Drosophila melanogaster Dmel\CG1142, RE53401p [Q8STI6]

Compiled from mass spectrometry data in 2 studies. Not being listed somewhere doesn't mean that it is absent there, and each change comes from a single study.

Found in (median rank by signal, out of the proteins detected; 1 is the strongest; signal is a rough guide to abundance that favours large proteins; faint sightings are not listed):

• larva — #2300 of 5000 (1 study)
• prepupa — #4700 of 6900 (1 study)

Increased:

• P. entomophila infection (16 h) vs uninfected — dissected guts of adult male Drosophila melanogaster — 1.6× (n=5)
• P. entomophila infection (16 h) vs uninfected — dissected guts of adult female Drosophila melanogaster — 1.9× (n=5)